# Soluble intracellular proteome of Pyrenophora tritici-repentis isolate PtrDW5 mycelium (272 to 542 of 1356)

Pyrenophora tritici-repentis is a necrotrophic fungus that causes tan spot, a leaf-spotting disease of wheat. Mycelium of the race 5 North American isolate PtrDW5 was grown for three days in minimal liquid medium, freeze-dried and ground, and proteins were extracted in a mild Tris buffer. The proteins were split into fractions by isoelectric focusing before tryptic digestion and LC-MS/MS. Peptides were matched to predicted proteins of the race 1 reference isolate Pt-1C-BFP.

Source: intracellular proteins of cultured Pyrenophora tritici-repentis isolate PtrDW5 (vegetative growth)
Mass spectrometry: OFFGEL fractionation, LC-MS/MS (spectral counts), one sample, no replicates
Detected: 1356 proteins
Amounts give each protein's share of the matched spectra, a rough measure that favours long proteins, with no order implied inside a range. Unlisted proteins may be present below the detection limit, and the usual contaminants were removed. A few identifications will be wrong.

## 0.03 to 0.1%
PTRT_00021 – Pyrenophora tritici-repentis glutathione S-transferase II (255 aa)
PTRT_00022 – Pyrenophora tritici-repentis branchpoint-bridging protein (564 aa)
PTRT_00040 – Pyrenophora tritici-repentis eukaryotic translation initiation factor 2 subunit beta (313 aa)
PTRT_00047 – Pyrenophora tritici-repentis glutaredoxin domain containing protein (103 aa)
PTRT_00081 – Pyrenophora tritici-repentis AP-1 complex subunit gamma-1 (845 aa)
PTRT_00126 – Pyrenophora tritici-repentis glutaminase A (807 aa)
PTRT_00189 – Pyrenophora tritici-repentis conserved hypothetical protein (448 aa)
PTRT_00220 – Pyrenophora tritici-repentis pyruvate decarboxylase (598 aa)
PTRT_00312 – Pyrenophora tritici-repentis NADH-cytochrome b5 reductase 3 (285 aa)
PTRT_00350 – Pyrenophora tritici-repentis FK506-binding protein 3 (498 aa)
PTRT_00383 – Pyrenophora tritici-repentis alpha,alpha-trehalose-phosphate synthase 1 (501 aa)
PTRT_00447 – Pyrenophora tritici-repentis tyrocidine synthetase 1 (1283 aa)
PTRT_00465 – Pyrenophora tritici-repentis phosphomevalonate kinase (469 aa)
PTRT_00466 – Pyrenophora tritici-repentis 60S ribosomal protein L35 (121 aa)
PTRT_00528 – Pyrenophora tritici-repentis conserved hypothetical protein (136 aa)
PTRT_00550 – Pyrenophora tritici-repentis elongation factor 1-beta (233 aa)
PTRT_00569 – Pyrenophora tritici-repentis hemin import ATP-binding protein hmuV (507 aa)
PTRT_00574 – Pyrenophora tritici-repentis CORD and CS domain containing protein (317 aa)
PTRT_00647 – Pyrenophora tritici-repentis peptidase (895 aa)
PTRT_00678 – Pyrenophora tritici-repentis serine/threonine-protein kinase cot-1 (631 aa)
PTRT_00749 – Pyrenophora tritici-repentis 60S ribosomal protein L10a (218 aa)
PTRT_00771 – Pyrenophora tritici-repentis adenylyl-sulfate kinase (208 aa)
PTRT_00884 – Pyrenophora tritici-repentis ADP-ribosylation factor (184 aa)
PTRT_00888 – Pyrenophora tritici-repentis threonine synthase (547 aa)
PTRT_00903 – Pyrenophora tritici-repentis delta-1-pyrroline-5-carboxylate dehydrogenase, mitochondrial precursor (549 aa)
PTRT_00932 – Pyrenophora tritici-repentis conserved hypothetical protein (254 aa)
PTRT_00941 – Pyrenophora tritici-repentis NMDA receptor-regulated protein 1 (833 aa)
PTRT_00946 – Pyrenophora tritici-repentis conserved hypothetical protein (434 aa)
PTRT_00975 – Pyrenophora tritici-repentis conserved hypothetical protein (151 aa)
PTRT_00987 – Pyrenophora tritici-repentis 60S ribosomal protein L25 (154 aa)
PTRT_01008 – Pyrenophora tritici-repentis glucose-6-phosphate 1-dehydrogenase (510 aa)
PTRT_01221 – Pyrenophora tritici-repentis conserved hypothetical protein (123 aa)
PTRT_01222 – Pyrenophora tritici-repentis heat shock protein 60, mitochondrial precursor (576 aa)
PTRT_01223 – Pyrenophora tritici-repentis cofilin (152 aa)
PTRT_01244 – Pyrenophora tritici-repentis glycogen synthase kinase-3 beta (399 aa)
PTRT_01254 – Pyrenophora tritici-repentis ATP-binding cassette sub-family F member 3 (621 aa)
PTRT_01257 – Pyrenophora tritici-repentis succinyl-CoA ligase subunit alpha (329 aa)
PTRT_01395 – Pyrenophora tritici-repentis conserved hypothetical protein (178 aa)
PTRT_01404 – Pyrenophora tritici-repentis aminotransferase (471 aa)
PTRT_01489 – Pyrenophora tritici-repentis mannose-1-phosphate guanyltransferase (337 aa)
PTRT_01583 – Pyrenophora tritici-repentis superoxide dismutase, mitochondrial precursor (231 aa)
PTRT_01685 – Pyrenophora tritici-repentis conserved hypothetical protein (361 aa)
PTRT_01705 – Pyrenophora tritici-repentis alcohol dehydrogenase (368 aa)
PTRT_01763 – Pyrenophora tritici-repentis dihydrolipoyl dehydrogenase, mitochondrial precursor (508 aa)
PTRT_01772 – Pyrenophora tritici-repentis protein transport protein Sec24 (879 aa)
PTRT_01864 – Pyrenophora tritici-repentis 60S ribosomal protein L30 (111 aa)
PTRT_01865 – Pyrenophora tritici-repentis 60S ribosomal protein L10-B (222 aa)
PTRT_01879 – Pyrenophora tritici-repentis woronin body major protein (641 aa)
PTRT_01892 – Pyrenophora tritici-repentis 60S ribosomal protein L27-B (136 aa)
PTRT_01893 – Pyrenophora tritici-repentis CAP20-like protein (183 aa)
PTRT_01914 – Pyrenophora tritici-repentis hypothetical protein (129 aa)
PTRT_01982 – Pyrenophora tritici-repentis trehalose-phosphatase (870 aa)
PTRT_02033 – Pyrenophora tritici-repentis conserved hypothetical protein (236 aa)
PTRT_02061 – Pyrenophora tritici-repentis copper methylamine oxidase precursor (1054 aa)
PTRT_02092 – Pyrenophora tritici-repentis glyoxylate reductase (336 aa)
PTRT_02113 – Pyrenophora tritici-repentis conserved hypothetical protein (153 aa)
PTRT_02224 – Pyrenophora tritici-repentis D-amino acid oxidase (361 aa)
PTRT_02251 – Pyrenophora tritici-repentis vesicle-fusing ATPase (825 aa)
PTRT_02267 – Pyrenophora tritici-repentis 60S ribosomal protein L27a (149 aa)
PTRT_02326 – Pyrenophora tritici-repentis 40S ribosomal protein SA (301 aa)
PTRT_02332 – Pyrenophora tritici-repentis tryptophanyl-tRNA synthetase (494 aa)
PTRT_02371 – Pyrenophora tritici-repentis SH3 domain containing protein (245 aa)
PTRT_02397 – Pyrenophora tritici-repentis 3'-phosphoadenosine 5'-phosphatase isoform A (323 aa)
PTRT_02399 – Pyrenophora tritici-repentis 60S ribosomal protein L7 (167 aa)
PTRT_02411 – Pyrenophora tritici-repentis Aha1domain family protein (331 aa)
PTRT_02423 – Pyrenophora tritici-repentis 3-ketoacyl-CoA thiolase B (426 aa)
PTRT_02504 – Pyrenophora tritici-repentis cAMP-dependent protein kinase regulatory subunit (465 aa)
PTRT_02568 – Pyrenophora tritici-repentis conserved hypothetical protein (122 aa)
PTRT_02594 – Pyrenophora tritici-repentis neutral ceramidase precursor (751 aa)
PTRT_02628 – Pyrenophora tritici-repentis 60S ribosomal protein L15 (201 aa)
PTRT_02646 – Pyrenophora tritici-repentis 60S ribosomal protein L8-B (263 aa)
PTRT_02674 – Pyrenophora tritici-repentis conserved hypothetical protein (241 aa)
PTRT_02720 – Pyrenophora tritici-repentis aminopeptidase 2, mitochondrial precursor (941 aa)
PTRT_02770 – Pyrenophora tritici-repentis lysyl oxidase (883 aa)
PTRT_02786 – Pyrenophora tritici-repentis catechol O-methyltransferase (283 aa)
PTRT_02790 – Pyrenophora tritici-repentis proteasome subunit beta type-1 precursor (265 aa)
PTRT_02792 – Pyrenophora tritici-repentis proteasome component PRE4 (261 aa)
PTRT_02815 – Pyrenophora tritici-repentis phosphomannomutase 2 (268 aa)
PTRT_02836 – Pyrenophora tritici-repentis 14-3-3 protein epsilon (271 aa)
PTRT_02842 – Pyrenophora tritici-repentis hypothetical protein (167 aa)
PTRT_02846 – Pyrenophora tritici-repentis branched-chain-amino-acid aminotransferase (374 aa)
PTRT_02866 – Pyrenophora tritici-repentis conserved hypothetical protein (113 aa)
PTRT_02872 – Pyrenophora tritici-repentis 2,5-diketo-D-gluconic acid reductase A (294 aa)
PTRT_02904 – Pyrenophora tritici-repentis proteasome subunit beta type-9 precursor (225 aa)
PTRT_02912 – Pyrenophora tritici-repentis glycogen debranching enzyme (1568 aa)
PTRT_02960 – Pyrenophora tritici-repentis conserved hypothetical protein (297 aa)
PTRT_02987 – Pyrenophora tritici-repentis phospho-2-dehydro-3-deoxyheptonate aldolase (374 aa)
PTRT_03015 – Pyrenophora tritici-repentis acetylornithine aminotransferase (473 aa)
PTRT_03123 – Pyrenophora tritici-repentis NADP-dependent L-serine/L-allo-threonine dehydrogenase (265 aa)
PTRT_03160 – Pyrenophora tritici-repentis dipeptidyl-peptidase 5 precursor (731 aa)
PTRT_03178 – Pyrenophora tritici-repentis Poly(rC)-binding protein 4 (435 aa)
PTRT_03266 – Pyrenophora tritici-repentis eukaryotic translation initiation factor 3 subunit E (434 aa)
PTRT_03281 – Pyrenophora tritici-repentis dihydrolipoamide succinyltransferase (462 aa)
PTRT_03315 – Pyrenophora tritici-repentis trihydroxynaphthalene reductase (269 aa)
PTRT_03380 – Pyrenophora tritici-repentis hypothetical protein (614 aa)
PTRT_03390 – Pyrenophora tritici-repentis ATP-dependent RNA helicase DHH1 (513 aa)
PTRT_03438 – Pyrenophora tritici-repentis proteasome subunit alpha type-1 (257 aa)
PTRT_03659 – Pyrenophora tritici-repentis aminopeptidase 2 (886 aa)
PTRT_03702 – Pyrenophora tritici-repentis ATP synthase subunit beta (499 aa)
PTRT_03863 – Pyrenophora tritici-repentis dienelactone hydrolase family protein (244 aa)
PTRT_03897 – Pyrenophora tritici-repentis eukaryotic translation initiation factor 3 subunit F (346 aa)
PTRT_03959 – Pyrenophora tritici-repentis reptin (470 aa)
PTRT_04002 – Pyrenophora tritici-repentis actin-3 (197 aa)
PTRT_04025 – Pyrenophora tritici-repentis GPI-anchored cell wall beta-1,3-endoglucanase EglC (319 aa)
PTRT_04026 – Pyrenophora tritici-repentis proteasome subunit alpha type-5 (246 aa)
PTRT_04132 – Pyrenophora tritici-repentis purine catabolism protein pucG (459 aa)
PTRT_04140 – Pyrenophora tritici-repentis merozoite capping protein-1 (254 aa)
PTRT_04191 – Pyrenophora tritici-repentis oxidoreductase ucpA (252 aa)
PTRT_04220 – Pyrenophora tritici-repentis 60S ribosomal protein L31 (130 aa)
PTRT_04227 – Pyrenophora tritici-repentis methionyl-tRNA synthetase (638 aa)
PTRT_04229 – Pyrenophora tritici-repentis septin-7 (341 aa)
PTRT_04248 – Pyrenophora tritici-repentis isoamyl alcohol oxidase (453 aa)
PTRT_04271 – Pyrenophora tritici-repentis 3-oxoacyl-(acyl-carrier-protein) reductase 1 (302 aa)
PTRT_04342 – Pyrenophora tritici-repentis conserved hypothetical protein (1058 aa)
PTRT_04375 – Pyrenophora tritici-repentis chorismate synthase (413 aa)
PTRT_04396 – Pyrenophora tritici-repentis GPI-anchored cell wall organization protein Ecm33 (393 aa)
PTRT_04420 – Pyrenophora tritici-repentis conserved hypothetical protein (1614 aa)
PTRT_04445 – Pyrenophora tritici-repentis 5-methyltetrahydropteroyltriglutamate-homocysteine methyltransferase (293 aa)
PTRT_04530 – Pyrenophora tritici-repentis conserved hypothetical protein (489 aa)
PTRT_04604 – Pyrenophora tritici-repentis predicted protein (339 aa)
PTRT_04636 – Pyrenophora tritici-repentis NADH-cytochrome b5 reductase 3 (341 aa)
PTRT_04670 – Pyrenophora tritici-repentis alpha-glucosidase precursor (1055 aa)
PTRT_04739 – Pyrenophora tritici-repentis conserved hypothetical protein (688 aa)
PTRT_04783 – Pyrenophora tritici-repentis sorbitol dehydrogenase 2 (360 aa)
PTRT_04812 – Pyrenophora tritici-repentis 60S ribosomal protein L18ae (175 aa)
PTRT_04937 – Pyrenophora tritici-repentis heat shock protein Hsp88 (724 aa)
PTRT_05088 – Pyrenophora tritici-repentis adenylyl cyclase-associated protein (523 aa)
PTRT_05129 – Pyrenophora tritici-repentis carnitine O-acetyltransferase (608 aa)
PTRT_05136 – Pyrenophora tritici-repentis conserved hypothetical protein (71 aa)
PTRT_05175 – Pyrenophora tritici-repentis conserved hypothetical protein (277 aa)
PTRT_05200 – Pyrenophora tritici-repentis septin-7 (459 aa)
PTRT_05220 – Pyrenophora tritici-repentis conserved hypothetical protein (490 aa)
PTRT_05323 – Pyrenophora tritici-repentis ubiquitin carboxyl-terminal hydrolase 14 (586 aa)
PTRT_05342 – Pyrenophora tritici-repentis citrate synthase, mitochondrial precursor (472 aa)
PTRT_05358 – Pyrenophora tritici-repentis glucosamine 6-phosphate N-acetyltransferase (171 aa)
PTRT_05360 – Pyrenophora tritici-repentis 40S ribosomal protein S10 (166 aa)
PTRT_05390 – Pyrenophora tritici-repentis 2-methylcitrate dehydratase (550 aa)
PTRT_05537 – Pyrenophora tritici-repentis short chain dehydrogenase (270 aa)
PTRT_05614 – Pyrenophora tritici-repentis cytochrome c (109 aa)
PTRT_05690 – Pyrenophora tritici-repentis hypothetical protein (88 aa)
PTRT_05726 – Pyrenophora tritici-repentis kynurenine-oxoglutarate transaminase 1, mitochondrial precursor (430 aa)
PTRT_05809 – Pyrenophora tritici-repentis 60S ribosomal protein L24 (160 aa)
PTRT_05911 – Pyrenophora tritici-repentis hydroxyacylglutathione hydrolase (298 aa)
PTRT_06086 – Pyrenophora tritici-repentis mannose-6-phosphate isomerase (408 aa)
PTRT_06101 – Pyrenophora tritici-repentis aldehyde reductase 1 (339 aa)
PTRT_06133 – Pyrenophora tritici-repentis 60S ribosomal protein L22 (127 aa)
PTRT_06196 – Pyrenophora tritici-repentis malate synthase (526 aa)
PTRT_06264 – Pyrenophora tritici-repentis 60S ribosomal protein L12 (166 aa)
PTRT_06305 – Pyrenophora tritici-repentis threonyl-tRNA synthetase (769 aa)
PTRT_06327 – Pyrenophora tritici-repentis T-complex protein 1 subunit zeta (541 aa)
PTRT_06364 – Pyrenophora tritici-repentis sucrose-6-phosphate hydrolase (639 aa)
PTRT_06419 – Pyrenophora tritici-repentis 40S ribosomal protein S20 (117 aa)
PTRT_06443 – Pyrenophora tritici-repentis actin (466 aa)
PTRT_06493 – Pyrenophora tritici-repentis 26S proteasome regulatory subunit RPN7 (486 aa)
PTRT_06494 – Pyrenophora tritici-repentis alanine aminotransferase 2 (487 aa)
PTRT_06518 – Pyrenophora tritici-repentis calpain-B (864 aa)
PTRT_06594 – Pyrenophora tritici-repentis reticulon-4-interacting protein 1, mitochondrial precursor (347 aa)
PTRT_06597 – Pyrenophora tritici-repentis zinc-binding oxidoreductase ToxD (343 aa)
PTRT_06647 – Pyrenophora tritici-repentis carboxypeptidase S1 (612 aa)
PTRT_06700 – Pyrenophora tritici-repentis conserved hypothetical protein (133 aa)
PTRT_06709 – Pyrenophora tritici-repentis sulfite reductase flavoprotein component (1080 aa)
PTRT_06774 – Pyrenophora tritici-repentis T-complex protein 1 subunit epsilon (543 aa)
PTRT_06809 – Pyrenophora tritici-repentis PH domain containing protein (476 aa)
PTRT_06833 – Pyrenophora tritici-repentis predicted protein (1495 aa)
PTRT_06836 – Pyrenophora tritici-repentis amidase family protein (679 aa)
PTRT_06890 – Pyrenophora tritici-repentis hypothetical protein (215 aa)
PTRT_06926 – Pyrenophora tritici-repentis FK506-binding protein 2 precursor (130 aa)
PTRT_07018 – Pyrenophora tritici-repentis aspartate-semialdehyde dehydrogenase (371 aa)
PTRT_07042 – Pyrenophora tritici-repentis conserved hypothetical protein (700 aa)
PTRT_07213 – Pyrenophora tritici-repentis 3-hydroxyisobutyrate dehydrogenase, mitochondrial precursor (434 aa)
PTRT_07231 – Pyrenophora tritici-repentis succinate-semialdehyde dehydrogenase, mitochondrial precursor (499 aa)
PTRT_07254 – Pyrenophora tritici-repentis 5',5'''-P-1,P-4-tetraphosphate phosphorylase 2 (333 aa)
PTRT_07280 – Pyrenophora tritici-repentis pyruvate dehydrogenase protein x component (389 aa)
PTRT_07298 – Pyrenophora tritici-repentis methionine aminopeptidase 1A (406 aa)
PTRT_07320 – Pyrenophora tritici-repentis hypothetical protein (442 aa)
PTRT_07362 – Pyrenophora tritici-repentis repressible acid phosphatase (442 aa)
PTRT_07541 – Pyrenophora tritici-repentis conserved hypothetical protein (186 aa)
PTRT_07548 – Pyrenophora tritici-repentis ATP synthase subunit alpha, mitochondrial precursor (691 aa)
PTRT_07606 – Pyrenophora tritici-repentis conserved hypothetical protein (393 aa)
PTRT_07615 – Pyrenophora tritici-repentis valyl-tRNA synthetase (1095 aa)
PTRT_07674 – Pyrenophora tritici-repentis beta-xylosidase (762 aa)
PTRT_07837 – Pyrenophora tritici-repentis 40S ribosomal protein S15 (154 aa)
PTRT_07838 – Pyrenophora tritici-repentis 60S acidic ribosomal protein P2 (113 aa)
PTRT_07858 – Pyrenophora tritici-repentis 40S ribosomal protein S13 (152 aa)
PTRT_07923 – Pyrenophora tritici-repentis 26S proteasome non-ATPase regulatory subunit 4 (300 aa)
PTRT_08065 – Pyrenophora tritici-repentis deoxyuridine 5'-triphosphate nucleotidohydrolase (178 aa)
PTRT_08201 – Pyrenophora tritici-repentis conserved hypothetical protein (131 aa)
PTRT_08214 – Pyrenophora tritici-repentis phospho-2-dehydro-3-deoxyheptonate aldolase (374 aa)
PTRT_08262 – Pyrenophora tritici-repentis glucosidase 2 subunit beta precursor (564 aa)
PTRT_08352 – Pyrenophora tritici-repentis 40S ribosomal protein S16 (143 aa)
PTRT_08369 – Pyrenophora tritici-repentis conserved hypothetical protein (419 aa)
PTRT_08426 – Pyrenophora tritici-repentis hypoxanthine guanine phosphoribosyltransferase (207 aa)
PTRT_08433 – Pyrenophora tritici-repentis sarcosine oxidase (445 aa)
PTRT_08491 – Pyrenophora tritici-repentis conserved hypothetical protein (451 aa)
PTRT_08510 – Pyrenophora tritici-repentis 60S ribosomal protein L13 (214 aa)
PTRT_08523 – Pyrenophora tritici-repentis eukaryotic initiation factor 4F subunit p130 (1159 aa)
PTRT_08565 – Pyrenophora tritici-repentis hypothetical protein (400 aa)
PTRT_08651 – Pyrenophora tritici-repentis hypothetical protein (71 aa)
PTRT_08658 – Pyrenophora tritici-repentis betaine aldehyde dehydrogenase (504 aa)
PTRT_08725 – Pyrenophora tritici-repentis eukaryotic translation initiation factor 3 subunit M (439 aa)
PTRT_08736 – Pyrenophora tritici-repentis short chain dehydrogenase (306 aa)
PTRT_08759 – Pyrenophora tritici-repentis conserved hypothetical protein (550 aa)
PTRT_08824 – Pyrenophora tritici-repentis ribose-5-phosphate isomerase (285 aa)
PTRT_08860 – Pyrenophora tritici-repentis FAD binding domain containing protein (496 aa)
PTRT_08869 – Pyrenophora tritici-repentis Rho GDP-dissociation inhibitor 2 (197 aa)
PTRT_08935 – Pyrenophora tritici-repentis 60S ribosomal protein L9-A (189 aa)
PTRT_08978 – Pyrenophora tritici-repentis gephyrin (879 aa)
PTRT_09005 – Pyrenophora tritici-repentis survival factor 1 (378 aa)
PTRT_09010 – Pyrenophora tritici-repentis sulfite reductase hemoprotein beta-component (1530 aa)
PTRT_09051 – Pyrenophora tritici-repentis conserved hypothetical protein (277 aa)
PTRT_09054 – Pyrenophora tritici-repentis conserved hypothetical protein (249 aa)
PTRT_09106 – Pyrenophora tritici-repentis conserved hypothetical protein (278 aa)
PTRT_09172 – Pyrenophora tritici-repentis thioredoxin (112 aa)
PTRT_09194 – Pyrenophora tritici-repentis GPI-anchored cell wall beta-1,3-endoglucanase EglC (411 aa)
PTRT_09288 – Pyrenophora tritici-repentis twinfilin-1 (330 aa)
PTRT_09392 – Pyrenophora tritici-repentis negative regulator of differentiation 1 (828 aa)
PTRT_09443 – Pyrenophora tritici-repentis septin-8 (379 aa)
PTRT_09469 – Pyrenophora tritici-repentis glutamyl-tRNA synthetase (642 aa)
PTRT_09521 – Pyrenophora tritici-repentis proteasome subunit alpha type-7 (274 aa)
PTRT_09716 – Pyrenophora tritici-repentis pyrroline-5-carboxylate reductase (318 aa)
PTRT_09843 – Pyrenophora tritici-repentis glutathione peroxidase 1 (169 aa)
PTRT_10114 – Pyrenophora tritici-repentis 60S ribosomal protein L23 (142 aa)
PTRT_10169 – Pyrenophora tritici-repentis Hsp70 family protein (696 aa)
PTRT_10200 – Pyrenophora tritici-repentis conserved hypothetical protein (514 aa)
PTRT_10253 – Pyrenophora tritici-repentis conserved hypothetical protein (153 aa)
PTRT_10263 – Pyrenophora tritici-repentis conserved hypothetical protein (141 aa)
PTRT_10341 – Pyrenophora tritici-repentis conserved hypothetical protein (356 aa)
PTRT_10379 – Pyrenophora tritici-repentis hypothetical protein (1173 aa)
PTRT_10394 – Pyrenophora tritici-repentis elongation factor 1-gamma 1 (383 aa)
PTRT_10446 – Pyrenophora tritici-repentis 60S ribosomal protein L17 (188 aa)
PTRT_10447 – Pyrenophora tritici-repentis rRNA 2'-O-methyltransferase fibrillarin (306 aa)
PTRT_10458 – Pyrenophora tritici-repentis 40S ribosomal protein S18 (156 aa)
PTRT_10461 – Pyrenophora tritici-repentis carboxypeptidase Y precursor (542 aa)
PTRT_10483 – Pyrenophora tritici-repentis 40S ribosomal protein S25 (98 aa)
PTRT_10504 – Pyrenophora tritici-repentis 40S ribosomal protein S15a (131 aa)
PTRT_10586 – Pyrenophora tritici-repentis 40S ribosomal protein S5-B (103 aa)
PTRT_10619 – Pyrenophora tritici-repentis 26S proteasome regulatory subunit RPN11 (291 aa)
PTRT_10622 – Pyrenophora tritici-repentis 40S ribosomal protein S21 (87 aa)
PTRT_10645 – Pyrenophora tritici-repentis ThiJ/PfpI family protein (253 aa)
PTRT_10668 – Pyrenophora tritici-repentis hypothetical protein (133 aa)
PTRT_10720 – Pyrenophora tritici-repentis 40S ribosomal protein S19-B (139 aa)
PTRT_10750 – Pyrenophora tritici-repentis phenylalanyl-tRNA synthetase alpha chain (540 aa)
PTRT_10761 – Pyrenophora tritici-repentis conserved hypothetical protein (544 aa)
PTRT_10772 – Pyrenophora tritici-repentis pyruvate dehydrogenase E1 component subunit alpha (427 aa)
PTRT_10792 – Pyrenophora tritici-repentis 40S ribosomal protein S24 (135 aa)
PTRT_10820 – Pyrenophora tritici-repentis T-complex protein 1 subunit theta (487 aa)
PTRT_10839 – Pyrenophora tritici-repentis nucleoside diphosphate kinase (197 aa)
PTRT_10875 – Pyrenophora tritici-repentis insulin-degrading enzyme (1099 aa)
PTRT_10915 – Pyrenophora tritici-repentis aspartyl aminopeptidase (605 aa)
PTRT_10925 – Pyrenophora tritici-repentis invertase precursor (582 aa)
PTRT_11001 – Pyrenophora tritici-repentis cysteine synthase (O-acetylserine (Thiol)-lyase) (349 aa)
PTRT_11004 – Pyrenophora tritici-repentis RNA-binding protein (615 aa)
PTRT_11050 – Pyrenophora tritici-repentis 2-nitropropane dioxygenase (358 aa)
PTRT_11194 – Pyrenophora tritici-repentis long-chain-fatty-acid-CoA ligase 1 (698 aa)
PTRT_11197 – Pyrenophora tritici-repentis acyl-CoA desaturase (Delta(9)-desaturase (449 aa)
PTRT_11204 – Pyrenophora tritici-repentis 40S ribosomal protein S11 (160 aa)
PTRT_11229 – Pyrenophora tritici-repentis alcohol dehydrogenase (613 aa)
PTRT_11242 – Pyrenophora tritici-repentis L-galactonate dehydratase (449 aa)
PTRT_11256 – Pyrenophora tritici-repentis heat shock 70 kDa protein, mitochondrial precursor (673 aa)
PTRT_11278 – Pyrenophora tritici-repentis translation initiation factor eIF3g (284 aa)
PTRT_11386 – Pyrenophora tritici-repentis homogentisate 1,2-dioxygenase (484 aa)
PTRT_11437 – Pyrenophora tritici-repentis phosphoribosylaminoimidazole carboxylase (569 aa)
PTRT_11438 – Pyrenophora tritici-repentis 60S ribosomal protein L18 (190 aa)
PTRT_11440 – Pyrenophora tritici-repentis UDP-galactopyranose mutase (520 aa)
PTRT_11470 – Pyrenophora tritici-repentis S-adenosylmethionine synthetase (369 aa)
PTRT_11475 – Pyrenophora tritici-repentis hypothetical protein (221 aa)
PTRT_11488 – Pyrenophora tritici-repentis ubiquitin (155 aa)
PTRT_11564 – Pyrenophora tritici-repentis vacuolar protease A precursor (400 aa)
PTRT_11625 – Pyrenophora tritici-repentis bli-3 protein (205 aa)
PTRT_11713 – Pyrenophora tritici-repentis conserved hypothetical protein (339 aa)
PTRT_12108 – Pyrenophora tritici-repentis 3-isopropylmalate dehydrogenase (358 aa)